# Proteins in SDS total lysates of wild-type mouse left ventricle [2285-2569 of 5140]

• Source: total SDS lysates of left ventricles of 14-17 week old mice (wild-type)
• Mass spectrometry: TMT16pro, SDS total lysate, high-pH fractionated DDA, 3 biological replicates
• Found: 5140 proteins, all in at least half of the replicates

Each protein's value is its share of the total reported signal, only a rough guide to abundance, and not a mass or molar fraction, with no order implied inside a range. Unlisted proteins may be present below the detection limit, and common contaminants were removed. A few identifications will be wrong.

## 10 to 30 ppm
symbol	accession	description
Ablim3	Q69ZX8	Actin-binding LIM protein 3
Acot11	Q8VHQ9	Acyl-coenzyme A thioesterase 11
Acot8	P58137	Acyl-coenzyme A thioesterase 8
Acsl6	Q91WC3	Long-chain-fatty-acid--CoA ligase 6
Acss2	Q9QXG4	Acetyl-coenzyme A synthetase, cytoplasmic
Actbl2	Q8BFZ3	Beta-actin-like protein 2
Actr10	Q9QZB7	Actin-related protein 10
Adcy6	Q01341	Adenylate cyclase type 6
Ado	Q6PDY2	2-aminoethanethiol dioxygenase
Afg3l1	Q920A7	Mitochondrial inner membrane m-AAA protease component AFG3L1
Ago3	Q8CJF9	Protein argonaute-3
Agpat2	Q8K3K7	1-acyl-sn-glycerol-3-phosphate acyltransferase beta
Akap13	E9Q394	A-kinase anchor protein 13
Akap7	Q7TN79	A-kinase anchor protein 7 isoform gamma
Akap8	Q9DBR0	A-kinase anchor protein 8
Aldh1a7	O35945	Aldehyde dehydrogenase, cytosolic 1
Alyref	O08583	THO complex subunit 4
Ankfy1	Q810B6	Rabankyrin-5
Ankrd17	Q99NH0	Ankyrin repeat domain-containing protein 17
Ap2s1	P62743	AP-2 complex subunit sigma
Apoa2	P09813	Apolipoprotein A-II
Aprt	P08030	Adenine phosphoribosyltransferase
Arfgap1	Q9EPJ9	ADP-ribosylation factor GTPase-activating protein 1
Arhgap5	P97393	Rho GTPase-activating protein 5
Arhgef10l	A2AWP8	Rho guanine nucleotide exchange factor 10-like protein
Arih2	Q9Z1K6	E3 ubiquitin-protein ligase ARIH2
Armc8	Q9DBR3	Armadillo repeat-containing protein 8
Ass1	P16460	Argininosuccinate synthase
Atg16l1	Q8C0J2	Autophagy-related protein 16-1
Atg7	Q9D906	Ubiquitin-like modifier-activating enzyme ATG7
Atp2a1	Q8R429	Sarcoplasmic/endoplasmic reticulum calcium ATPase 1
Atp2a3	Q64518	Sarcoplasmic/endoplasmic reticulum calcium ATPase 3
Atp2b4	Q6Q477	Plasma membrane calcium-transporting ATPase 4
Atp8a1	P70704	Phospholipid-transporting ATPase IA
Atxn2l	Q7TQH0	Ataxin-2-like protein
Brcc3	P46737	Lys-63-specific deubiquitinase BRCC36
Camk2a	P11798	Calcium/calmodulin-dependent protein kinase type II subunit alpha
Carnmt1	Q80UY1	Carnosine N-methyltransferase
Ccdc6	D3YZP9	Coiled-coil domain-containing protein 6
Ccpg1	Q640L3	Cell cycle progression protein 1
Cd2ap	Q9JLQ0	CD2-associated protein
Cd300lg	Q1ERP8	CMRF35-like molecule 9
Cd93	O89103	Complement component C1q receptor
Cdc42	P60766	Cell division control protein 42 homolog
Chmp1b1	Q99LU0	Charged multivesicular body protein 1B1
Clic1	Q9Z1Q5	Chloride intracellular channel protein 1
Cmtr1	Q9DBC3	Cap-specific mRNA (nucleoside-2'-O-)-methyltransferase 1
Cog4	Q8R1U1	Conserved oligomeric Golgi complex subunit 4
Cog7	Q3UM29	Conserved oligomeric Golgi complex subunit 7
Col5a1	O88207	Collagen alpha-1(V) chain
Comt	O88587	Catechol O-methyltransferase
Copz2	Q9JHH9	Coatomer subunit zeta-2
Coro2b	Q8BH44	Coronin-2B
Coro7	Q9D2V7	Coronin-7
Cpped1	Q8BFS6	Serine/threonine-protein phosphatase CPPED1
Cryl1	Q99KP3	Lambda-crystallin homolog
Csnk2a2	O54833	Casein kinase II subunit alpha'
Cstf3	Q99LI7	Cleavage stimulation factor subunit 3
Dbnl	Q62418	Drebrin-like protein
Dcaf11	Q91VU6	DDB1- and CUL4-associated factor 11
Ddx42	Q810A7	ATP-dependent RNA helicase DDX42
Ddx46	Q569Z5	Probable ATP-dependent RNA helicase DDX46
Dhrs11	Q3U0B3	Dehydrogenase/reductase SDR family member 11
Diaph2	O70566	Protein diaphanous homolog 2
Dip2b	Q3UH60	Disco-interacting protein 2 homolog B
Dis3l2	Q8CI75	DIS3-like exonuclease 2
Dmac1	Q9CQ00	Distal membrane-arm assembly complex protein 1
Dnajb1	Q9QYJ3	DnaJ homolog subfamily B member 1
Dnajc28	Q8VCE1	DnaJ homolog subfamily C member 28
Dock6	Q8VDR9	Dedicator of cytokinesis protein 6
Dpm1	O70152	Dolichol-phosphate mannosyltransferase subunit 1
Drg1	P32233	Developmentally-regulated GTP-binding protein 1
Dtd1	Q9DD18	D-aminoacyl-tRNA deacylase 1
Dynll2	Q9D0M5	Dynein light chain 2, cytoplasmic
Dyrk1a	Q61214	Dual specificity tyrosine-phosphorylation-regulated kinase 1A
Ehd3	Q9QXY6	EH domain-containing protein 3
Eif2b2	Q99LD9	Translation initiation factor eIF2B subunit beta
Eif2b5	Q8CHW4	Translation initiation factor eIF2B subunit epsilon
Eif6	O55135	Eukaryotic translation initiation factor 6
Elp2	Q91WG4	Elongator complex protein 2
Enah	Q03173	Protein enabled homolog
Eng	Q63961	Endoglin
Entpd5	Q9WUZ9	Ectonucleoside triphosphate diphosphohydrolase 5
Ephb3	P54754	Ephrin type-B receptor 3
Epm2aip1	Q8VEH5	EPM2A-interacting protein 1
Eps15	P42567	Epidermal growth factor receptor substrate 15
Ethe1	Q9DCM0	Persulfide dioxygenase ETHE1, mitochondrial
Exoc2	Q9D4H1	Exocyst complex component 2
F10	O88947	Coagulation factor X
F5	O88783	Coagulation factor V
Fahd1	Q8R0F8	Oxaloacetate tautomerase FAHD1, mitochondrial
Fam114a2	Q8VE88	Protein FAM114A2
Fars2	Q99M01	Phenylalanine--tRNA ligase, mitochondrial
Fbln1	Q08879	Fibulin-1
Fem1aa	Q9Z2G1	Protein fem-1 homolog A-A
Fkbp8	O35465	Peptidyl-prolyl cis-trans isomerase FKBP8
Fry	E9Q8I9	Protein furry homolog
Gaa	P70699	Lysosomal alpha-glucosidase
Galk1	Q9R0N0	Galactokinase
Gcat	O88986	2-amino-3-ketobutyrate coenzyme A ligase, mitochondrial
Gcc2	Q8CHG3	GRIP and coiled-coil domain-containing protein 2
Gdpd1	Q9CRY7	Lysophospholipase D GDPD1
Glul	P15105	Glutamine synthetase
Gmppb	Q8BTZ7	Mannose-1-phosphate guanylyltransferase catalytic subunit beta
Golga1	Q9CW79	Golgin subfamily A member 1
Gpt2	Q8BGT5	Alanine aminotransferase 2
Grb2	Q60631	Growth factor receptor-bound protein 2
Grsf1	Q8C5Q4	G-rich sequence factor 1
Gsta3	P30115	Glutathione S-transferase A3
Gstz1	Q9WVL0	Maleylacetoacetate isomerase
Guk1	Q64520	Guanylate kinase
H3c1	P68433	Histone H3.1
Hacd2	Q9D3B1	Very-long-chain (3R)-3-hydroxyacyl-CoA dehydratase 2
Hacd3	Q8K2C9	Very-long-chain (3R)-3-hydroxyacyl-CoA dehydratase 3
Hacl1	Q9QXE0	2-hydroxyacyl-CoA lyase 1
Herc4	Q6PAV2	Probable E3 ubiquitin-protein ligase HERC4
Hip1r	Q9JKY5	Huntingtin-interacting protein 1-related protein
Hspa14	Q99M31	Heat shock 70 kDa protein 14
Igkv6-13	A0A075B5N7	Immunoglobulin kappa variable 6-13
Isca1	Q9D924	Iron-sulfur cluster assembly 1 homolog, mitochondrial
Isyna1	Q9JHU9	Inositol-3-phosphate synthase 1
Itgb3	O54890	Integrin beta-3
Itpa	Q9D892	Inosine triphosphate pyrophosphatase
Itpr1	P11881	Inositol 1,4,5-trisphosphate-gated calcium channel ITPR1
Itsn2	Q9Z0R6	Intersectin-2
Jmy	Q9QXM1	Junction-mediating and -regulatory protein
Jph1	Q9ET80	Junctophilin-1
Kctd12	Q6WVG3	BTB/POZ domain-containing protein KCTD12
Kif16b	B1AVY7	Kinesin-like protein KIF16B
Kif2a	P28740	Kinesin-like protein KIF2A
Kifbp	Q6ZPU9	KIF-binding protein
Klhl31	Q8BWA5	Kelch-like protein 31
Kpna2	P52293	Importin subunit alpha-1
Lancl1	O89112	Glutathione S-transferase LANCL1
Larp7	Q05CL8	La-related protein 7
Lifr	P42703	Leukemia inhibitory factor receptor
Lpp	Q8BFW7	Lipoma-preferred partner homolog
Luc7l2	Q7TNC4	Putative RNA-binding protein Luc7-like 2
Mad1l1	Q9WTX8	Mitotic spindle assembly checkpoint protein MAD1
Magoh	P61327	Protein mago nashi homolog
Manba	Q8K2I4	Beta-mannosidase
Mapk14	P47811	Mitogen-activated protein kinase 14
Mapk8ip3	Q9ESN9	C-Jun-amino-terminal kinase-interacting protein 3
Mast2	Q60592	Microtubule-associated serine/threonine-protein kinase 2
Memo1	Q91VH6	Protein MEMO1
Mesd	Q9ERE7	LRP chaperone MESD
Metap1	Q8BP48	Methionine aminopeptidase 1
Mettl7a1	Q8C6B0	Methyltransferase-like 7A1
Mlf2	Q99KX1	Myeloid leukemia factor 2
Mob2	Q8VI63	MOB kinase activator 2
Morf4l1	P60762	Mortality factor 4-like protein 1
Mrpl4	Q9DCU6	Large ribosomal subunit protein uL4m
Mrpl48	Q8JZS9	Large ribosomal subunit protein mL48
Mrpl57	Q9CQF8	Large ribosomal subunit protein mL63
Mrrf	Q9D6S7	Ribosome-recycling factor, mitochondrial
Msrb2	Q78J03	Methionine-R-sulfoxide reductase B2, mitochondrial
Mtatp8	P03930	ATP synthase F(0) complex subunit 8
Mul1	Q8VCM5	Mitochondrial ubiquitin ligase activator of NFKB 1
Mybpc2	Q5XKE0	Myosin-binding protein C, fast-type
Nans	Q99J77	N-acetylneuraminate-9-phosphate synthase
Nap1l1	P28656	Nucleosome assembly protein 1-like 1
Ncam1	P13595	Neural cell adhesion molecule 1
Ndufs8	Q8K3J1	NADH dehydrogenase [ubiquinone] iron-sulfur protein 8, mitochondrial
Ndufv3	Q8BK30	NADH dehydrogenase [ubiquinone] flavoprotein 3, mitochondrial
Nedd4l	Q8CFI0	E3 ubiquitin-protein ligase NEDD4-like
Nek9	Q8K1R7	Serine/threonine-protein kinase Nek9
Nfic	P70255	Nuclear factor 1 C-type
Nhlrc1	Q8BR37	E3 ubiquitin-protein ligase NHLRC1
Nhp2	Q9CRB2	H/ACA ribonucleoprotein complex subunit 2
Nptn	P97300	Neuroplastin
Nrbp1	Q99J45	Nuclear receptor-binding protein
Nucks1	Q80XU3	Nuclear ubiquitous casein and cyclin-dependent kinase substrate 1
Nup214	Q80U93	Nuclear pore complex protein Nup214
Nup98	Q6PFD9	Nuclear pore complex protein Nup98-Nup96
Odr4	Q4PJX1	Protein odr-4 homolog
P01723	P01723	Ig lambda-1 chain V region
Parp3	Q3ULW8	Protein mono-ADP-ribosyltransferase PARP3
Pcdh1	Q8CFX3	Protocadherin 1
Pde4b	B1AWC9	Phosphodiesterase
Pebp1	P70296	Phosphatidylethanolamine-binding protein 1
Pfas	Q5SUR0	Phosphoribosylformylglycinamidine synthase
Pfn2	Q9JJV2	Profilin-2
Pggt1b	Q8BUY9	Geranylgeranyl transferase type-1 subunit beta
Phf2	Q9WTU0	Lysine-specific demethylase PHF2
Pkn2	Q8BWW9	Serine/threonine-protein kinase N2
Pla2g4a	P47713	Cytosolic phospholipase A2
Plcg2	Q8CIH5	1-phosphatidylinositol 4,5-bisphosphate phosphodiesterase gamma-2
Plekha2	Q9ERS5	Pleckstrin homology domain-containing family A member 2
Plin1	Q8CGN5	Perilipin-1
Plpp3	Q99JY8	Phospholipid phosphatase 3
Pltp	P55065	Phospholipid transfer protein
Plvap	Q91VC4	Plasmalemma vesicle-associated protein
Polrmt	Q8BKF1	DNA-directed RNA polymerase, mitochondrial
Popdc2	Q9ES82	Popeye domain-containing protein 2
Ppcs	Q8VDG5	Phosphopantothenate--cysteine ligase
Ppfibp1	Q8C8U0	Liprin-beta-1
Ppp6r3	Q922D4	Serine/threonine-protein phosphatase 6 regulatory subunit 3
Prepl	Q8C167	Prolyl endopeptidase-like
Prodh	Q9WU79	Proline dehydrogenase 1, mitochondrial
Pros1	Q08761	Vitamin K-dependent protein S
Prpf31	Q8CCF0	U4/U6 small nuclear ribonucleoprotein Prp31
Prpf4	Q9DAW6	U4/U6 small nuclear ribonucleoprotein Prp4
Prpsap1	Q9D0M1	Phosphoribosyl pyrophosphate synthase-associated protein 1
Prrc1	Q3UPH1	Protein PRRC1
Psap	Q61207	Prosaposin
Psmb7	P70195	Proteasome subunit beta type-7
Q6PIU9	Q6PIU9	Uncharacterized protein FLJ45252 homolog
Rapgef1	Q3UHC1	Rap guanine nucleotide exchange factor (GEF) 1
Rbm15	Q0VBL3	RNA-binding protein 15
Rbm8a	Q9CWZ3	RNA-binding protein 8A
Rbp1	Q00915	Retinol-binding protein 1
Rgs6	Q9Z2H2	Regulator of G-protein signaling 6
Rmnd1	Q8CI78	Required for meiotic nuclear division protein 1 homolog
Rpl18	P35980	Large ribosomal subunit protein eL18
Rpl29	P47915	Large ribosomal subunit protein eL29
Rpl36	P47964	Large ribosomal subunit protein eL36
Rpl9	P51410	Large ribosomal subunit protein uL6
Rps27	Q6ZWU9	Small ribosomal subunit protein eS27
Rps6ka5	Q8C050	Ribosomal protein S6 kinase alpha-5
Rrad	O88667	GTP-binding protein RAD
Rsu1	Q01730	Ras suppressor protein 1
RtcA	Q9D7H3	RNA 3'-terminal phosphate cyclase
Sae1	Q9R1T2	SUMO-activating enzyme subunit 1
Saraf	Q8R3Q0	Store-operated calcium entry-associated regulatory factor
Sart1	Q9Z315	U4/U6.U5 tri-snRNP-associated protein 1
Scamp3	O35609	Secretory carrier-associated membrane protein 3
Selenoo	Q9DBC0	Protein adenylyltransferase SelO, mitochondrial
Serpina3m	Q03734	Serine protease inhibitor A3M
Sfxn3	Q91V61	Sideroflexin-3
Sgpl1	Q8R0X7	Sphingosine-1-phosphate lyase 1
Sin3a	Q60520	Paired amphipathic helix protein Sin3a
Skic2	Q6NZR5	Superkiller complex protein 2
Skic3	F8VPK0	Superkiller complex protein 3
Slc20a2	Q80UP8	Sodium-dependent phosphate transporter 2
Slc27a4	Q91VE0	Long-chain fatty acid transport protein 4
Slc3a2	P10852	Amino acid transporter heavy chain SLC3A2
Sltm	Q8CH25	SAFB-like transcription modulator
Smco1	Q8CEZ1	Single-pass membrane and coiled-coil domain-containing protein 1
Snrnp40	Q6PE01	U5 small nuclear ribonucleoprotein 40 kDa protein
Snrpa1	P57784	U2 small nuclear ribonucleoprotein A'
Snrpd1	P62315	Small nuclear ribonucleoprotein Sm D1
Sntb1	Q99L88	Beta-1-syntrophin
Snx9	Q91VH2	Sorting nexin-9
Sod3	O09164	Extracellular superoxide dismutase [Cu-Zn]
Srgap2	Q91Z67	SLIT-ROBO Rho GTPase-activating protein 2
Srpk2	O54781	SRSF protein kinase 2
Ssr1	Q9CY50	Translocon-associated protein subunit alpha
Stab1	Q8R4Y4	Stabilin-1
Stat6	P52633	Signal transducer and transcription activator 6
Styxl2	Q148W8	Serine/threonine/tyrosine-interacting-like protein 2
Tango2	P54797	Transport and Golgi organization 2 homolog
Taok1	Q5F2E8	Serine/threonine-protein kinase TAO1
Tapbp	Q9R233	Tapasin
Tbc1d5	Q80XQ2	TBC1 domain family member 5
Tdrd3	Q91W18	Tudor domain-containing protein 3
Tfb2m	Q3TL26	Dimethyladenosine transferase 2, mitochondrial
Tfg	Q9Z1A1	TFG protein
Thbd	P15306	Thrombomodulin
Thumpd1	Q99J36	THUMP domain-containing protein 1
Tmem161a	Q8VCA6	Transmembrane protein 161A
Tmem177	Q8BPE4	Transmembrane protein 177
Tmem30a	Q8VEK0	Cell cycle control protein 50A
Tmtc3	Q8BRH0	Protein O-mannosyl-transferase TMTC3
Tnpo3	Q6P2B1	Transportin-3
Tpd52l2	Q9CYZ2	Tumor protein D54
Trim3	Q9R1R2	Tripartite motif-containing protein 3
Trim55	G3X8Y1	Tripartite motif-containing 55
Tsn	Q62348	Translin
Ttr	P07309	Transthyretin
Tubb3	Q9ERD7	Tubulin beta-3 chain
Tubb5	P99024	Tubulin beta-5 chain
Uba5	Q8VE47	Ubiquitin-like modifier-activating enzyme 5
Ulk3	Q3U3Q1	Serine/threonine-protein kinase ULK3
Unc45a	Q99KD5	Protein unc-45 homolog A
Upf2	A2AT37	Regulator of nonsense transcripts 2
Usp13	Q5BKP2	Ubiquitin carboxyl-terminal hydrolase 13
Usp25	P57080	Ubiquitin carboxyl-terminal hydrolase 25
Vps16	Q920Q4	Vacuolar protein sorting-associated protein 16 homolog
Vps29	Q9QZ88	Vacuolar protein sorting-associated protein 29
Wars2	Q9CYK1	Tryptophan--tRNA ligase, mitochondrial
Wasf2	Q8BH43	Actin-binding protein WASF2
Wdr26	Q8C6G8	WD repeat-containing protein 26
Xpo4	Q9ESJ0	Exportin-4
Zfyve19	Q9DAZ9	Abscission/NoCut checkpoint regulator
Zw10	O54692	Centromere/kinetochore protein zw10 homolog